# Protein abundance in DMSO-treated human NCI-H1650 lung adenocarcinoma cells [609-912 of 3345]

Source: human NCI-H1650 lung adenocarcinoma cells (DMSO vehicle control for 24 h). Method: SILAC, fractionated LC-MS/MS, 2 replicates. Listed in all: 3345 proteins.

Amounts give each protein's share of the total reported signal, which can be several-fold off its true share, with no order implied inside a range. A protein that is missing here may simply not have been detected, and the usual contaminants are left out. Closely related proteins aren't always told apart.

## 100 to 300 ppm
ABCF2 – ATP-binding cassette sub-family F member 2 [Q9UG63]
ACAT2 – Acetyl-CoA acetyltransferase, cytosolic [Q9BWD1]
ACOT7 – Cytosolic acyl coenzyme A thioester hydrolase [O00154]
ACP1 – Low molecular weight phosphotyrosine protein phosphatase [P24666]
ACSL3 – Fatty acid CoA ligase Acsl3 [O95573]
ACTL6A – Actin-like protein 6A [O96019]
ACTR1A – Alpha-centractin [P61163]
ADSL – Adenylosuccinate lyase [P30566]
ADSS2 – Adenylosuccinate synthetase isozyme 2 [P30520]
AHCYL1 – S-adenosylhomocysteine hydrolase-like protein 1 [O43865]
AHSA1 – Activator of 90 kDa heat shock protein ATPase homolog 1 [O95433]
AK1 – Adenylate kinase isoenzyme 1 [P00568]
AK2 – Adenylate kinase 2, mitochondrial [P54819]
ANLN – Anillin [Q9NQW6]
ANP32A – Acidic leucine-rich nuclear phosphoprotein 32 family member A [P39687]
ANP32B – Acidic leucine-rich nuclear phosphoprotein 32 family member B [Q92688]
ANP32E – Acidic leucine-rich nuclear phosphoprotein 32 family member E [Q9BTT0]
ANXA7 – Annexin A7 [P20073]
AP2A1 – AP-2 complex subunit alpha-1 [O95782]
API5 – Apoptosis inhibitor 5 [Q9BZZ5]
APRT – Adenine phosphoribosyltransferase [P07741]
ARCN1 – Coatomer subunit delta [P48444]
ARHGAP1 – Rho GTPase-activating protein 1 [Q07960]
ARPC1A – Actin-related protein 2/3 complex subunit 1A [Q92747]
ARPC4 – Actin-related protein 2/3 complex subunit 4 [P59998]
ARPC5 – Actin-related protein 2/3 complex subunit 5 [O15511]
ATL2 – Atlastin-2 [Q8NHH9]
ATL3 – Atlastin-3 [Q6DD88]
ATP5F1C – ATP synthase F(1) complex subunit gamma, mitochondrial [P36542]
ATP5PB – ATP synthase peripheral stalk subunit b, mitochondrial [P24539]
ATP5PO – ATP synthase peripheral stalk subunit OSCP, mitochondrial [P48047]
ATXN2L – Ataxin-2-like protein [Q8WWM7]
BAG3 – BAG family molecular chaperone regulator 3 [O95817]
BCAP31 – B-cell receptor-associated protein 31 [P51572]
BLVRB – Flavin reductase (NADPH) [P30043]
BOLA2 – BolA-like protein 2 [Q9H3K6]
BUB3 – Mitotic checkpoint protein BUB3 [O43684]
BZW2 – eIF5-mimic protein 1 [Q9Y6E2]
CAMK2D – Calcium/calmodulin-dependent protein kinase type II subunit delta [Q13557]
CBR1 – Carbonyl reductase [NADPH] 1 [P16152]
CELF1 – CUGBP Elav-like family member 1 [Q92879]
CFL2 – Cofilin-2 [Q9Y281]
CHD4 – Chromodomain-helicase-DNA-binding protein 4 [Q14839]
CHORDC1 – Cysteine and histidine-rich domain-containing protein 1 [Q9UHD1]
CKAP5 – Cytoskeleton-associated protein 5 [Q14008]
CLTA – Clathrin light chain A [P09496]
CMPK1 – UMP-CMP kinase [P30085]
CNBP – CCHC-type zinc finger nucleic acid binding protein [P62633]
CNPY2 – Protein canopy homolog 2 [Q9Y2B0]
COLGALT1 – Procollagen galactosyltransferase 1 [Q8NBJ5]
COMT – Catechol O-methyltransferase [P21964]
COPE – Coatomer subunit epsilon [O14579]
COPS2 – COP9 signalosome complex subunit 2 [P61201]
COPS3 – COP9 signalosome complex subunit 3 [Q9UNS2]
COPS6 – COP9 signalosome complex subunit 6 [Q7L5N1]
COPZ1 – Coatomer subunit zeta-1 [P61923]
COX5A – Cytochrome c oxidase subunit 5A, mitochondrial [P20674]
CPSF6 – Cleavage and polyadenylation specificity factor subunit 6 [Q16630]
CSNK2B – Casein kinase II subunit beta [P67870]
CTNNB1 – Catenin beta-1 [P35222]
CTSB – Cathepsin B [P07858]
CTTN – Src substrate cortactin [Q14247]
CYB5R3 – NADH-cytochrome b5 reductase 3 [P00387]
CYC1 – Cytochrome c1, heme protein, mitochondrial [P08574]
DBN1 – Drebrin [Q16643]
DCTN1 – Dynactin subunit 1 [Q14203]
DCTN2 – Dynactin subunit 2 [Q13561]
DDX39B – Spliceosome RNA helicase DDX39B [Q13838]
DLD – Dihydrolipoyl dehydrogenase, mitochondrial [P09622]
DNAJA2 – DnaJ homolog subfamily A member 2 [O60884]
DNAJC7 – DnaJ homolog subfamily C member 7 [Q99615]
DNM1L – Dynamin-1-like protein [O00429]
DOCK7 – Dedicator of cytokinesis protein 7 [Q96N67]
DTYMK – Thymidylate kinase [P23919]
DUT – Deoxyuridine 5'-triphosphate nucleotidohydrolase, mitochondrial [P33316]
DYNC1I2 – Cytoplasmic dynein 1 intermediate chain 2 [Q13409]
DYNLRB1/DYNLRB2 – Dynein light chain roadblock-type 1 [Q9NP97]
ECH1 – Delta(3,5)-Delta(2,4)-dienoyl-CoA isomerase, mitochondrial [Q13011]
ECHS1 – Enoyl-CoA hydratase, mitochondrial [P30084]
EFHD2 – EF-hand domain-containing protein D2 [Q96C19]
EHD4 – EH domain-containing protein 4 [Q9H223]
EIF2A – Eukaryotic translation initiation factor 2A [Q9BY44]
EIF3G – Eukaryotic translation initiation factor 3 subunit G [O75821]
EIF3H – Eukaryotic translation initiation factor 3 subunit H [O15372]
EIF3K – Eukaryotic translation initiation factor 3 subunit K [Q9UBQ5]
EIF4B – Eukaryotic translation initiation factor 4B [P23588]
EIF4E – Eukaryotic translation initiation factor 4E [P06730]
EIF4G2 – Eukaryotic translation initiation factor 4 gamma 2 [P78344]
EIF5B – Eukaryotic translation initiation factor 5B [O60841]
ELOB – Elongin-B [Q15370]
ELOC – Elongin-C [Q15369]
ENAH – Protein enabled homolog [Q8N8S7]
EPB41L3 – Band 4.1-like protein 3 [Q9Y2J2]
EPHA2 – Ephrin type-A receptor 2 [P29317]
ERP29 – Endoplasmic reticulum resident protein 29 [P30040]
ESYT1 – Extended synaptotagmin-1 [Q9BSJ8]
ETF1 – Eukaryotic peptide chain release factor subunit 1 [P62495]
ETFA – Electron transfer flavoprotein subunit alpha, mitochondrial [P13804]
EWSR1 – RNA-binding protein EWS [Q01844]
EZR – Ezrin [P15311]
FAF2 – FAS-associated factor 2 [Q96CS3]
FEN1 – Flap endonuclease 1 [P39748]
FH – Fumarate hydratase, mitochondrial [P07954]
FUBP3 – Far upstream element-binding protein 3 [Q96I24]
G3BP2 – Ras GTPase-activating protein-binding protein 2 [Q9UN86]
GALNT2 – Polypeptide N-acetylgalactosaminyltransferase 2 [Q10471]
GDI1 – Rab GDP dissociation inhibitor alpha [P31150]
GFPT1 – Glutamine--fructose-6-phosphate aminotransferase [isomerizing] 1 [Q06210]
GLG1 – Golgi apparatus protein 1 [Q92896]
GLO1 – Lactoylglutathione lyase [Q04760]
GLRX3 – Glutaredoxin-3 [O76003]
GRPEL1 – GrpE protein homolog 1, mitochondrial [Q9HAV7]
GSS – Glutathione synthetase [P48637]
GSTO1 – Glutathione S-transferase omega-1 [P78417]
GTF2I – General transcription factor II-I [P78347]
HADHB – Trifunctional enzyme subunit beta, mitochondrial [P55084]
HARS1 – Histidine--tRNA ligase, cytoplasmic [P12081]
HAT1 – Histone acetyltransferase type B catalytic subunit [O14929]
HCFC1 – Host cell factor 1 [P51610]
HDAC1 – Histone deacetylase 1 [Q13547]
HM13 – Signal peptide peptidase [Q8TCT9]
HMGB3 – High mobility group protein B3 [O15347]
HNRNPA0 – Heterogeneous nuclear ribonucleoprotein A0 [Q13151]
HNRNPH3 – Heterogeneous nuclear ribonucleoprotein H3 [P31942]
HNRNPUL2 – Heterogeneous nuclear ribonucleoprotein U-like protein 2 [Q1KMD3]
HPRT1 – Hypoxanthine-guanine phosphoribosyltransferase [P00492]
HSPA2 – Heat shock-related 70 kDa protein 2 [P54652]
HUWE1 – E3 ubiquitin-protein ligase HUWE1 [Q7Z6Z7]
IDH3A – Isocitrate dehydrogenase [NAD] subunit alpha, mitochondrial [P50213]
IGF2BP1 – Insulin-like growth factor 2 mRNA-binding protein 1 [Q9NZI8]
IPO9 – Importin-9 [Q96P70]
JPT1 – Jupiter microtubule associated homolog 1 [Q9UK76]
JPT2 – Jupiter microtubule associated homolog 2 [Q9H910]
JUP – Junction plakoglobin [P14923]
KHDRBS1 – KH domain-containing, RNA-binding, signal transduction-associated protein 1 [Q07666]
KIF6 – Kinesin-like protein KIF6 [Q6ZMV9]
KPNA4 – Importin subunit alpha-3 [O00629]
KPNA6 – Importin subunit alpha-7 [O60684]
LARP1 – La-related protein 1 [Q6PKG0]
LGALS3 – Galectin-3 [P17931]
LPP – Lipoma-preferred partner [Q93052]
LRP1 – Prolow-density lipoprotein receptor-related protein 1 [Q07954]
MACROH2A1 – Core histone macro-H2A.1 [O75367]
MAGOHB – Protein mago nashi homolog 2 [Q96A72]
MAPK1 – Mitogen-activated protein kinase 1 [P28482]
MCM3 – DNA replication licensing factor MCM3 [P25205]
MCM5 – DNA replication licensing factor MCM5 [P33992]
MCM6 – DNA replication licensing factor MCM6 [Q14566]
MCM7 – DNA replication licensing factor MCM7 [P33993]
MCTS1 – Malignant T-cell-amplified sequence 1 [Q9ULC4]
MRTO4 – mRNA turnover protein 4 homolog [Q9UKD2]
MTA2 – Metastasis-associated protein MTA2 [O94776]
MTCH2 – Mitochondrial carrier homolog 2 [Q9Y6C9]
MYO1B – Unconventional myosin-Ib [O43795]
NANS – N-acetylneuraminate-9-phosphate synthase [Q9NR45]
NEDD4 – E3 ubiquitin-protein ligase NEDD4 [P46934]
NMT1 – Glycylpeptide N-tetradecanoyltransferase 1 [P30419]
NOP2 – 28S rRNA (cytosine(4447)-C(5))-methyltransferase [P46087]
NOP56 – Nucleolar protein 56 [O00567]
NP_005710.1 – actin-related protein 2/3 complex subunit 3
NUCB1 – Nucleobindin-1 [Q02818]
NUDT21 – Cleavage and polyadenylation specificity factor subunit 5 [O43809]
NUDT4/NUDT11/NUDT10 – Diphosphoinositol polyphosphate phosphohydrolase 2 [Q9NZJ9]
NUP93 – Nuclear pore complex protein Nup93 [Q8N1F7]
P4HA1 – Prolyl 4-hydroxylase subunit alpha-1 [P13674]
PABPC4 – Polyadenylate-binding protein 4 [Q13310]
PAFAH1B2 – Platelet-activating factor acetylhydrolase IB subunit alpha2 [P68402]
PALLD – Palladin [Q8WX93]
PAPSS1 – Bifunctional 3'-phosphoadenosine 5'-phosphosulfate synthase 1 [O43252]
PCMT1 – Protein-L-isoaspartate(D-aspartate) O-methyltransferase [P22061]
PDCD6 – Programmed cell death protein 6 [O75340]
PDHA1 – Pyruvate dehydrogenase E1 component subunit alpha, somatic form, mitochondrial [P08559]
PDHB – Pyruvate dehydrogenase E1 component subunit beta, mitochondrial [P11177]
PDLIM7 – PDZ and LIM domain protein 7 [Q9NR12]
PDXK – Pyridoxal kinase [O00764]
PFAS – Phosphoribosylformylglycinamidine synthase [O15067]
PGLS – 6-phosphogluconolactonase [O95336]
PGM1 – Phosphoglucomutase-1 [P36871]
PITPNB – Phosphatidylinositol transfer protein beta isoform [P48739]
PLIN3 – Perilipin-3 [O60664]
PLOD1 – Procollagen-lysine,2-oxoglutarate 5-dioxygenase 1 [Q02809]
PLOD3 – Multifunctional procollagen lysine hydroxylase and glycosyltransferase LH3 [O60568]
PLXNA1 – Plexin-A1 [Q9UIW2]
PPID – Peptidyl-prolyl cis-trans isomerase D [Q08752]
PPM1G – Protein phosphatase 1G [O15355]
PPME1 – Protein phosphatase methylesterase 1 [Q9Y570]
PPP1CB – Serine/threonine-protein phosphatase PP1-beta catalytic subunit [P62140]
PPP3CA – Protein phosphatase 3 catalytic subunit alpha [Q08209]
PREP – Prolyl endopeptidase [P48147]
PRPS2 – Ribose-phosphate pyrophosphokinase 2 [P11908]
PSAP – Prosaposin [P07602]
PSIP1 – PC4 and SFRS1-interacting protein [O75475]
PSMA2 – Proteasome subunit alpha type-2 [P25787]
PSMB3 – Proteasome subunit beta type-3 [P49720]
PSMB4 – Proteasome subunit beta type-4 [P28070]
PSMB5 – Proteasome subunit beta type-5 [P28074]
PSMB6 – Proteasome subunit beta type-6 [P28072]
PSMD12 – 26S proteasome non-ATPase regulatory subunit 12 [O00232]
PSMD13 – 26S proteasome non-ATPase regulatory subunit 13 [Q9UNM6]
PSMD7 – 26S proteasome non-ATPase regulatory subunit 7 [P51665]
PSME2 – Proteasome activator complex subunit 2 [Q9UL46]
PTMA – Prothymosin alpha [P06454]
PYGL – Glycogen phosphorylase, liver form [P06737]
QARS1 – Glutamine--tRNA ligase [P47897]
RAB14 – Ras-related protein Rab-14 [P61106]
RAB1B – Ras-related protein Rab-1B [Q9H0U4]
RAB2A – Ras-related protein Rab-2A [P61019]
RAB5C – Ras-related protein Rab-5C [P51148]
RAE1 – mRNA export factor RAE1 [P78406]
RALY – RNA-binding protein Raly [Q9UKM9]
RBM3 – RNA-binding protein 3 [P98179]
RECQL – ATP-dependent DNA helicase Q1 [P46063]
RNH1 – Ribonuclease inhibitor [P13489]
RPA1 – Replication protein A 70 kDa DNA-binding subunit [P27694]
RPL34 – Large ribosomal subunit protein eL34 [P49207]
RPL35A – Large ribosomal subunit protein eL33 [P18077]
RPL39 – Large ribosomal subunit protein eL39 [P62891]
RPRD1B – Regulation of nuclear pre-mRNA domain-containing protein 1B [Q9NQG5]
RPS23 – Small ribosomal subunit protein uS12 [P62266]
RPS27L – Ribosomal protein eS27-like [Q71UM5]
RRAGD/RRAGC – Ras-related GTP-binding protein D [Q9NQL2]
RRM1 – Ribonucleoside-diphosphate reductase large subunit [P23921]
RSL1D1 – Ribosomal L1 domain-containing protein 1 [O76021]
RTN3 – Reticulon-3 [O95197]
RTRAF – RNA transcription, translation and transport factor protein [Q9Y224]
SAE1 – SUMO-activating enzyme subunit 1 [Q9UBE0]
SDHA – Succinate dehydrogenase [ubiquinone] flavoprotein subunit, mitochondrial [P31040]
SEC13 – Protein SEC13 homolog [P55735]
SEC22B – Vesicle-trafficking protein SEC22b [O75396]
SEC23A – Protein transport protein Sec23A [Q15436]
SEC23B – Protein transport protein Sec23B [Q15437]
SF1 – Splicing factor 1 [Q15637]
SF3A1 – Splicing factor 3A subunit 1 [Q15459]
SF3B5 – Splicing factor 3B subunit 5 [Q9BWJ5]
SFXN1 – Sideroflexin-1 [Q9H9B4]
SLC1A5 – Neutral amino acid transporter B(0) [Q15758]
SLC25A11 – Mitochondrial 2-oxoglutarate/malate carrier protein [Q02978]
SMARCA5 – SWI/SNF-related matrix-associated actin-dependent regulator of chromatin subfamily A member 5 [O60264]
SMC3 – Structural maintenance of chromosomes protein 3 [Q9UQE7]
SMC4 – Structural maintenance of chromosomes protein 4 [Q9NTJ3]
SMS – Spermine synthase [P52788]
SNRNP70 – U1 small nuclear ribonucleoprotein 70 kDa [P08621]
SNRPD2 – Small nuclear ribonucleoprotein Sm D2 [P62316]
SNRPN – Small nuclear ribonucleoprotein-associated protein N [P63162]
SNX2 – Sorting nexin-2 [O60749]
SNX6 – Sorting nexin-6 [Q9UNH7]
SPARC – SPARC [P09486]
SRM – Spermidine synthase [P19623]
SRP68 – Signal recognition particle subunit SRP68 [Q9UHB9]
SRP72 – Signal recognition particle subunit SRP72 [O76094]
SRP9 – Signal recognition particle 9 kDa protein [P49458]
SRPRB – Signal recognition particle receptor subunit beta [Q9Y5M8]
SRRM2 – Serine/arginine repetitive matrix protein 2 [Q9UQ35]
SRRT – Serrate RNA effector molecule homolog [Q9BXP5]
SRSF6 – Serine/arginine-rich splicing factor 6 [Q13247]
SSB – Lupus La protein [P05455]
SSBP1 – Single-stranded DNA-binding protein, mitochondrial [Q04837]
SSR4 – Translocon-associated protein subunit delta [P51571]
SSRP1 – FACT complex subunit SSRP1 [Q08945]
STAT1 – Signal transducer and activator of transcription 1-alpha/beta [P42224]
STAT3 – Signal transducer and activator of transcription 3 [P40763]
STOML2 – Stomatin-like protein 2, mitochondrial [Q9UJZ1]
STT3A – Dolichyl-diphosphooligosaccharide--protein glycosyltransferase subunit STT3A [P46977]
STXBP1 – Syntaxin-binding protein 1 [P61764]
SUMO2/SUMO3/SUMO4 – Small ubiquitin-related modifier 2 [P61956]
SURF4 – Surfeit locus protein 4 [O15260]
SYNE2 – Nesprin-2 [Q8WXH0]
TAF15 – TATA-binding protein-associated factor 2N [Q92804]
TALDO1 – Transaldolase [P37837]
TCEA1 – Transcription elongation factor A protein 1 [P23193]
TES – Testin [Q9UGI8]
THBS1 – Thrombospondin-1 [P07996]
THRAP3 – Thyroid hormone receptor-associated protein 3 [Q9Y2W1]
TICAM2/TMED7 – TIR domain-containing adapter molecule 2 [Q86XR7]
TM9SF3 – Transmembrane 9 superfamily member 3 [Q9HD45]
TMED10 – Transmembrane emp24 domain-containing protein 10 [P49755]
TMEM43 – Transmembrane protein 43 [Q9BTV4]
TOMM40 – Mitochondrial import receptor subunit TOM40 homolog [O96008]
TPP2 – Tripeptidyl-peptidase 2 [P29144]
TPR – Nucleoprotein TPR [P12270]
TRAP1 – Heat shock protein 75 kDa, mitochondrial [Q12931]
TSN – Translin [Q15631]
TUBB2A – Tubulin beta-2A chain [Q13885]
TYMS – Thymidylate synthase [P04818]
U2AF1 – Splicing factor U2AF 35 kDa subunit [Q01081]
UAP1 – UDP-N-acetylhexosamine pyrophosphorylase [Q16222]
UBAP2L – Ubiquitin-associated protein 2-like [Q14157]
UBE2D3 – Ubiquitin-conjugating enzyme E2 D3 [P61077]
UBE2I – SUMO-conjugating enzyme UBC9 [P63279]
UBE2M – NEDD8-conjugating enzyme Ubc12 [P61081]
UBE2V1 – Ubiquitin-conjugating enzyme E2 variant 1 [Q13404]
UBQLN1 – Ubiquilin-1 [Q9UMX0]
UBR4 – E3 ubiquitin-protein ligase UBR4 [Q5T4S7]
UGGT1 – UDP-glucose:glycoprotein glucosyltransferase 1 [Q9NYU2]
UQCRH – Cytochrome b-c1 complex subunit 6, mitochondrial [P07919]
USO1 – General vesicular transport factor p115 [O60763]
USP14 – Ubiquitin carboxyl-terminal hydrolase 14 [P54578]
VAPA – Vesicle-associated membrane protein-associated protein A [Q9P0L0]
VAPB – Vesicle-associated membrane protein-associated protein B/C [O95292]
VASP – Vasodilator-stimulated phosphoprotein [P50552]
VAT1 – Synaptic vesicle membrane protein VAT-1 homolog [Q99536]
VDAC3 – Non-selective voltage-gated ion channel VDAC3 [Q9Y277]
VTA1 – Vacuolar protein sorting-associated protein VTA1 homolog [Q9NP79]
XRN2 – 5'-3' exoribonuclease 2 [Q9H0D6]